**Embryo compared with starchy endosperm in mature oat (Avena sativa) grain (1 to 178 of 1424)**

Embryo and endosperm were dissected by scalpel from sections of mature, dry oat grains, with regions guided by MALDI metabolite imaging. The embryo is the living germ of the grain. The starchy endosperm mainly stores starch and prolamin and globulin storage proteins for the seedling.

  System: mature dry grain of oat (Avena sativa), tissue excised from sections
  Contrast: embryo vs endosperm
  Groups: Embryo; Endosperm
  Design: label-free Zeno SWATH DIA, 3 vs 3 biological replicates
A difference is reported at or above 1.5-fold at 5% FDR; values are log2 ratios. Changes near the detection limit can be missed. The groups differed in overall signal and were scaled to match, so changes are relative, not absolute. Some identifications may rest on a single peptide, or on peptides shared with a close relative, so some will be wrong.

Of 2421 proteins tested, 711 were higher and 713 lower in “Embryo” than in “Endosperm”.

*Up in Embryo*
LTP3 (Probable non-specific lipid-transfer protein 3) from Triticum aestivum: +6.7, 3/3 agree; Os12g0114500 (Non-specific lipid-transfer protein 4) from Oryza sativa: +6.2, 3/3 agree; EMB5 (Late embryogenesis abundant protein EMB564) from Zea mays: +5.9, 3/3 agree; B19.4 (Late embryogenesis abundant protein B19.4) from Hordeum vulgare: +5.6, 3/3 agree; GRXS4 (Monothiol glutaredoxin-S4, mitochondrial) from Oryza sativa: +5.5, 3/3 agree; PM19L (Membrane protein PM19L) from Oryza sativa: +5.3, 3/3 agree; STO-A (11-beta-hydroxysteroid dehydrogenase A) from Arachis hypogaea: +5.2, 3/3 agree; OEP162 (Outer envelope pore protein 16-2, chloroplastic) from Arabidopsis thaliana: +5.2, 3/3 agree; EMH2 (Em protein H2) from Triticum aestivum: +5.1, 3/3 agree; RAB25 (Dehydrin Rab25) from Oryza sativa: +5.0, 3/3 agree; OsI_13867 (Cupincin) from Oryza sativa: +5.0, 3/3 agree; RAB15 (Dehydrin Rab15) from Triticum aestivum: +5.0, 3/3 agree; OXO1 (Oxalate oxidase 1) from Hordeum vulgare: +4.9, 3/3 agree; SMP1 (SEED MATURATION PROTEIN 1) from Arabidopsis thaliana: +4.9, 3/3 agree; LEA17 (Late embryogenesis abundant protein 17) from Oryza sativa: +4.9, 3/3 agree; AVESA.00001b.r3.1Dg0000659 (uncharacterized): +4.9, 3/3 agree; OLE (Oleosin) from Lilium longiflorum: +4.8, 3/3 agree; AVESA.00001b.r3.5Ag0001692 (uncharacterized): +4.8, 3/3 agree; AVESA.00001b.r3.2Cg0002725 (uncharacterized): +4.8, 3/3 agree; Os03g0663800 (63 kDa globulin-like protein) from Oryza sativa: +4.8, 3/3 agree; OLE16 (Oleosin 16 kDa) from Oryza sativa: +4.8, 3/3 agree; GAD (Glutamate decarboxylase) from Petunia hybrida: +4.7, 3/3 agree; AVESA.00001b.r3.6Cg0002290 (uncharacterized): +4.7, 3/3 agree; H2BC21 (Histone H2B type 2-E) from Pongo abelii: +4.7, 3/3 agree; HSP16.9C (16.9 kDa class I heat shock protein 3) from Oryza sativa: +4.7, 3/3 agree; TPRP-F1 (36.4 kDa proline-rich protein) from Solanum lycopersicum: +4.7, 3/3 agree; OLE18 (Oleosin Zm-II) from Zea mays: +4.6, 3/3 agree; PV42A (SNF1-related protein kinase regulatory subunit gamma-like PV42a) from Arabidopsis thaliana: +4.6, 3/3 agree.
HSP18.1 (18.1 kDa class I heat shock protein) from Arabidopsis thaliana: +4.6, 3/3 agree; TPP8 (Probable trehalose-phosphate phosphatase 8) from Oryza sativa: +4.6, 3/3 agree; Mgst3 (Glutathione S-transferase 3, mitochondrial) from Mus musculus: +4.6, 3/3 agree; TIP3-1 (Probable aquaporin TIP3-1) from Oryza sativa: +4.5, 3/3 agree; AVESA.00001b.r3.1Ag0000683 (uncharacterized): +4.5, 3/3 agree; RAB28 (Late embryogenesis abundant protein 31) from Arabidopsis thaliana: +4.5, 3/3 agree; AVESA.00001b.r3.6Ag0000490 (uncharacterized): +4.5, 3/3 agree; HSP17.6 (17.6 kDa class I heat shock protein) from Helianthus annuus: +4.4, 3/3 agree; IBB1 (Bowman-Birk type trypsin inhibitor TI1) from Coix lacryma-jobi: +4.4, 3/3 agree; RBG2 (Glycine-rich RNA-binding protein 2, mitochondrial) from Arabidopsis thaliana: +4.4, 3/3 agree; ECP63 (Late embryogenesis abundant protein ECP63) from Arabidopsis thaliana: +4.4, 3/3 agree; PPO (Polyphenol oxidase, chloroplastic) from Malus domestica: +4.4, 3/3 agree; GMPM1 (18 kDa seed maturation protein) from Glycine max: +4.3, 3/3 agree; AAIP (Abscisic acid-inducible protein kinase) from Triticum aestivum: +4.3, 3/3 agree; At2g28490 (Vicilin-like seed storage protein At2g28490) from Arabidopsis thaliana: +4.3, 3/3 agree; At2g27730 (Uncharacterized protein At2g27730, mitochondrial) from Arabidopsis thaliana: +4.2, 3/3 agree; At2g18540 (Vicilin-like seed storage protein At2g18540) from Arabidopsis thaliana: +4.2, 3/3 agree; OLE16 (Oleosin Zm-I) from Zea mays: +4.2, 3/3 agree; ME1 (NADP-dependent malic enzyme) from Phaseolus vulgaris: +4.2, 3/3 agree; Os05g0140800 (Glucose and ribitol dehydrogenase homolog) from Oryza sativa: +4.2, 3/3 agree; CLP (Chitinase CLP) from Oryza sativa: +4.1, 3/3 agree; HVA1 (ABA-inducible protein PHV A1) from Hordeum vulgare: +4.1, 3/3 agree; HSD1 (11-beta-hydroxysteroid dehydrogenase 1A) from Arabidopsis thaliana: +4.1, 3/3 agree; AVESA.00001b.r3.1Ag0001894 (uncharacterized): +4.1, 3/3 agree; AVESA.00001b.r3.5Dg0000651 (uncharacterized): +4.1, 3/3 agree; OLE16 (Oleosin 16 kDa) from Bromus secalinus: +4.1, 3/3 agree; XDH (Xanthine dehydrogenase) from Oryza sativa: +4.1, 3/3 agree; ALDR (Aldose reductase) from Hordeum vulgare: +4.1, 3/3 agree.
spast (Spastin) from Danio rerio: +4.0, 3/3 agree; OBAP2A (Oil body-associated protein 2A) from Zea mays: +4.0, 3/3 agree; Sb03g046810 (Cationic peroxidase SPC4) from Sorghum bicolor: +4.0, 3/3 agree; AVESA.00001b.r3.1Cg0001791 (uncharacterized): +3.9, 3/3 agree; HMGL (HMG1/2-like protein) from Vicia faba: +3.9, 3/3 agree; PIP1-5 (Aquaporin PIP1-5) from Zea mays: +3.9, 3/3 agree; RER6 (Protein RETICULATA-RELATED 6, chloroplastic) from Arabidopsis thaliana: +3.8, 3/3 agree; OBAP2B (Oil body-associated protein 2B) from Zea mays: +3.8, 3/3 agree; PMGI (2,3-bisphosphoglycerate-independent phosphoglycerate mutase) from Ricinus communis: +3.8, 3/3 agree; OBAP1A (Oil body-associated protein 1A) from Zea mays: +3.8, 3/3 agree; Os01g0513800 (Ribosome production factor 2 homolog) from Oryza sativa: +3.8, 3/3 agree; HSP23.6 (23.6 kDa heat shock protein, mitochondrial) from Oryza sativa: +3.8, 3/3 agree; SOP1 (Peroxygenase) from Sesamum indicum: +3.8, 3/3 agree; RTNLB2 (Reticulon-like protein B2) from Arabidopsis thaliana: +3.7, 3/3 agree; Os06g0698300 (Probable protein phosphatase 2C 59) from Oryza sativa: +3.7, 3/3 agree; YSC84 (Protein YSC84) from Saccharomyces cerevisiae: +3.7, 3/3 agree; HMGL (HMG1/2-like protein) from Triticum aestivum: +3.7, 3/3 agree; AVESA.00001b.r3.6Ag0000504 (uncharacterized): +3.7, 3/3 agree; MBS1 (Protein METHYLENE BLUE SENSITIVITY 1) from Arabidopsis thaliana: +3.6, 3/3 agree; DEF1 (Defensin-like protein 1) from Sorghum bicolor: +3.6, 3/3 agree; PFK2 (ATP-dependent 6-phosphofructokinase 2) from Arabidopsis thaliana: +3.6, 3/3 agree; MTH_273 (UPF0098 protein MTH_273) from Methanothermobacter thermautotrophicus: +3.6, 3/3 agree; GST1 (Glutathione S-transferase 1) from Zea mays: +3.6, 3/3 agree; AVESA.00001b.r3.3Ag0001524 (uncharacterized): +3.5, 3/3 agree; PER1 (1-Cys peroxiredoxin PER1) from Triticum aestivum: +3.5, 3/3 agree; At4g12130 (Putative transferase At4g12130, mitochondrial) from Arabidopsis thaliana: +3.5, 3/3 agree; OXO2 (Oxalate oxidase 2) from Hordeum vulgare: +3.5, 3/3 agree; Os03g0255100 (Beta-galactosidase 6) from Oryza sativa: +3.5, 3/3 agree.

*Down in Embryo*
SS2 (Sucrose synthase 2) from Hordeum vulgare: -5.7, 3/3 agree; SUS1 (Sucrose synthase 1) from Oryza sativa: -5.7, 3/3 agree; IAAC2 (Alpha-amylase/trypsin inhibitor CM2) from Triticum aestivum: -5.6, 3/3 agree; MFT1 (Protein MOTHER of FT and TFL1 homolog 1) from Oryza sativa: -5.5, 3/3 agree; Os11g0303600 (Flavonoid O-methyltransferase-like protein Os11g0303600) from Oryza sativa: -5.5, 2/2 agree; FRK2 (Fructokinase-2) from Oryza sativa: -5.4, 3/3 agree; IAA1 (Alpha-amylase inhibitor 0.19) from Triticum aestivum: -5.3, 3/3 agree; APX2 (L-ascorbate peroxidase 2, cytosolic) from Oryza sativa: -5.3, 3/3 agree; SBE1 (1,4-alpha-glucan-branching enzyme 2, chloroplastic/amyloplastic) from Zea mays: -5.3, 3/3 agree; IAT2 (Alpha-amylase/trypsin inhibitor CMb) from Hordeum vulgare: -5.3, 3/3 agree; IAAT (Alpha-amylase/trypsin inhibitor) from Eleusine coracana: -5.2, 3/3 agree; WAXY (Granule-bound starch synthase 1, chloroplastic/amyloplastic) from Hordeum vulgare: -5.2, 3/3 agree; alaXL (Alanyl-tRNA editing protein AlaX-L) from Pyrococcus horikoshii: -5.2, 3/3 agree; GILT (Gamma-interferon-responsive lysosomal thiol protein) from Arabidopsis thaliana: -4.9, 3/3 agree; SBE1 (1,4-alpha-glucan-branching enzyme, chloroplastic/amyloplastic) from Oryza sativa: -4.9, 3/3 agree; PP2C50 (Protein phosphatase 2C 50) from Oryza sativa: -4.9, 2/2 agree; IAT1 (Alpha-amylase/trypsin inhibitor CMa) from Hordeum vulgare: -4.9, 3/3 agree; GDBB (Gamma-gliadin B) from Triticum aestivum: -4.7, 3/3 agree; AVEN (Avenin) from Avena sativa: -4.7, 3/3 agree; GLU-D1-2B (Glutenin, high molecular weight subunit DY10) from Triticum aestivum: -4.6, 3/3 agree; HSP21 (Small heat shock protein, chloroplastic) from Pisum sativum: -4.6, 3/3 agree; AVESA.00001b.r3.4Ag0002569 (uncharacterized): -4.6, 2/2 agree; AVESA.00001b.r3.2Cg0002002 (uncharacterized): -4.6, 2/2 agree.
APX1 (L-ascorbate peroxidase 1, cytosolic) from Oryza sativa: -4.6, 2/2 agree; PINB (Puroindoline-B) from Triticum aestivum: -4.5, 3/3 agree; PXG1 (Peroxygenase 1) from Avena sativa: -4.5, 3/3 agree; OPR12 (Putative 12-oxophytodienoate reductase 12) from Oryza sativa: -4.5, 3/3 agree; RABA3 (Ras-related protein RABA3) from Arabidopsis thaliana: -4.5, 2/2 agree; SSG2 (12S seed storage globulin 2) from Avena sativa: -4.5, 3/3 agree; AVESA.00001b.r3.2Dg0001184 (uncharacterized): -4.4, 2/2 agree; SPZ2B (Serpin-Z2B) from Triticum aestivum: -4.4, 3/3 agree; BT1 (Adenine nucleotide transporter BT1, chloroplastic/amyloplastic/mitochondrial) from Zea mays: -4.4, 3/3 agree; PATL5 (Patellin-5) from Arabidopsis thaliana: -4.3, 3/3 agree; UP3 (Stress-response A/B barrel domain-containing protein UP3) from Arabidopsis thaliana: -4.3, 3/3 agree; VSR2 (Vacuolar-sorting receptor 2) from Arabidopsis thaliana: -4.3, 2/2 agree; AVESA.00001b.r3.7Cg0001758 (uncharacterized): -4.2, 3/3 agree; PYL3 (Abscisic acid receptor PYL3) from Oryza sativa: -4.2, 2/2 agree; IMA1 (Alpha-amylase inhibitor 0.28) from Triticum aestivum: -4.2, 3/3 agree; AVESA.00001b.r3.7Ag0001806 (uncharacterized): -4.1, 3/3 agree; At2g24580 (Probable sarcosine oxidase) from Arabidopsis thaliana: -4.1, 3/3 agree; ENL1 (Early nodulin-like protein 1): -4.1, 3/3 agree; SSG1 (12S seed storage globulin 1) from Avena sativa: -4.0, 3/3 agree; RITF1 (Protein RGF1 INDUCIBLE TRANSCRIPTION FACTOR 1) from Arabidopsis thaliana: -4.0, 3/3 agree; ADT2 (Arogenate dehydratase 2) from Petunia hybrida: -4.0, 3/3 agree; AERO1 (Endoplasmic reticulum oxidoreductin-1) from Arabidopsis thaliana: -4.0, 3/3 agree; EX1 (Protein EXECUTER 1, chloroplastic) from Oryza sativa: -4.0, 2/2 agree.
CAPP1 (Phosphoenolpyruvate carboxylase, housekeeping isozyme) from Saccharum hybrid: -3.9, 2/2 agree; AGPL1 (Glucose-1-phosphate adenylyltransferase large subunit 1, chloroplastic/amyloplastic) from Oryza sativa: -3.9, 3/3 agree; FLA7 (Fasciclin-like arabinogalactan protein 7) from Arabidopsis thaliana: -3.9, 3/3 agree; APG (GDSL esterase/lipase APG) from Arabidopsis thaliana: -3.8, 2/2 agree; MKK2 (Mitogen-activated protein kinase kinase 2) from Arabidopsis thaliana: -3.8, 3/3 agree; ACR3 (ACT domain-containing protein ACR3) from Arabidopsis thaliana: -3.8, 3/3 agree; Os04g0452000 (Probable protein phosphatase 2C 41) from Oryza sativa: -3.8, 3/3 agree; Os05g0499100 (19 kDa globulin) from Oryza sativa: -3.8, 3/3 agree; PHSL1 (Alpha-1,4 glucan phosphorylase L-1 isozyme, chloroplastic/amyloplastic) from Solanum tuberosum: -3.7, 2/2 agree; PAZ7 (Serpin-Z7) from Hordeum vulgare: -3.7, 3/3 agree; Os02g0642300 (Probable ascorbate-specific transmembrane electron transporter 1) from Arabidopsis thaliana: -3.7, 2/2 agree; AVESA.00001b.r3.5Cg0000340 (uncharacterized): -3.7, 3/3 agree; AVE3 (Avenin-3) from Avena sativa: -3.7, 3/3 agree; AVESA.00001b.r3.4Ag0000607 (uncharacterized): -3.6, 3/3 agree; AVESA.00001b.r3.4Ag0000128 (uncharacterized): -3.6, 3/3 agree; GLGS (Glucose-1-phosphate adenylyltransferase small subunit, chloroplastic/amyloplastic) from Hordeum vulgare: -3.6, 3/3 agree; PHS1 (Alpha-glucan phosphorylase 1) from Arabidopsis thaliana: -3.6, 3/3 agree; PATL3 (Patellin-3) from Arabidopsis thaliana: -3.5, 3/3 agree; PDIL1-4 (Protein disulfide isomerase-like 1-4) from Oryza sativa: -3.5, 3/3 agree; NHL10 (NDR1/HIN1-like protein 10) from Arabidopsis thaliana: -3.5, 2/2 agree; DPE1 (4-alpha-glucanotransferase DPE1, chloroplastic/amyloplastic) from Oryza sativa: -3.5, 3/3 agree; DHAR1 (Probable glutathione S-transferase DHAR1, cytosolic) from Oryza sativa: -3.5, 3/3 agree; At5g07800 (Flavin-containing monooxygenase FMO GS-OX-like 9) from Arabidopsis thaliana: -3.4, 2/2 agree.
PCO1 (Plant cysteine oxidase 1) from Arabidopsis thaliana: -3.4, 3/3 agree; XA21 (Receptor kinase-like protein Xa21) from Oryza sativa: -3.3, 3/3 agree; VPE1 (Vacuolar-processing enzyme beta-isozyme 1) from Oryza sativa: -3.3, 3/3 agree; LRX6 (Leucine-rich repeat extensin-like protein 6) from Arabidopsis thaliana: -3.3, 3/3 agree; TY3B-G (Transposon Ty3-G Gag-Pol polyprotein) from Saccharomyces cerevisiae: -3.3, 3/3 agree; CYP71BE54 (Desmethyl-deoxy-podophyllotoxin synthase) from Sinopodophyllum hexandrum: -3.3, 3/3 agree; ROMT-17 (Tricin synthase 2) from Oryza sativa: -3.2, 3/3 agree; LACS9 (Long chain acyl-CoA synthetase 9, chloroplastic) from Arabidopsis thaliana: -3.2, 3/3 agree; STP-1 (Alpha-1,4 glucan phosphorylase L-2 isozyme, chloroplastic/amyloplastic) from Solanum tuberosum: -3.2, 3/3 agree; DDB_G0292028 (von Willebrand factor A domain-containing protein DDB_G0292028) from Dictyostelium discoideum: -3.2, 2/2 agree; SS1 (Sucrose synthase 1) from Hordeum vulgare: -3.2, 3/3 agree; ALA2 (Alanine aminotransferase 2) from Hordeum vulgare: -3.2, 3/3 agree; Os05g0567100 (Aspartic proteinase oryzasin-1) from Oryza sativa: -3.2, 3/3 agree; FABZ (3-hydroxyacyl-[acyl-carrier-protein] dehydratase FabZ {ECO:0000255): -3.1, 3/3 agree; DGK3/DGK7 (Diacylglycerol kinase 3) from Arabidopsis thaliana: -3.1, 2/2 agree.

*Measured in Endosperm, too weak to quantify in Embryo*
CSLD1/CSLD2 (Cellulose synthase-like protein D1) from Oryza sativa: 3/3 replicates; At3g27220 (Kelch repeat-containing protein At3g27220) from Arabidopsis thaliana: 3/3 replicates; AOP1 (Probable 2-oxoglutarate-dependent dioxygenase AOP1) from Arabidopsis thaliana: 3/3 replicates; SCRM/SCRM2 (Transcription factor ICE1) from Arabidopsis thaliana: 3/3 replicates; SERL2 (LRR receptor kinase SERL2) from Oryza sativa: 3/3 replicates; NAC20/NAC26 (NAC domain-containing protein 20) from Arabidopsis thaliana: 3/3 replicates; At4g02820 (Pentatricopeptide repeat-containing protein At4g02820, mitochondrial) from Arabidopsis thaliana: 3/3 replicates; NHL13 (NDR1/HIN1-like protein 13) from Arabidopsis thaliana: 3/3 replicates; AVESA.00001b.r3.4Cg0002193 (uncharacterized): 3/3 replicates; At5g18840 (Sugar transporter ERD6-like 16) from Arabidopsis thaliana: 3/3 replicates.

The embryo has much more LEA proteins, dehydrins (Rab15, Rab25), Em protein, oleosins and class I small heat shock proteins, the toolkit for surviving desiccation. The endosperm has more starch branching enzymes and granule-bound starch synthase, sucrose synthases, alpha-amylase/trypsin inhibitors, avenin and 12S globulin. Protein names come from homologues in other plants, so wheat-style labels such as gliadin or glutenin refer to oat prolamin-like proteins.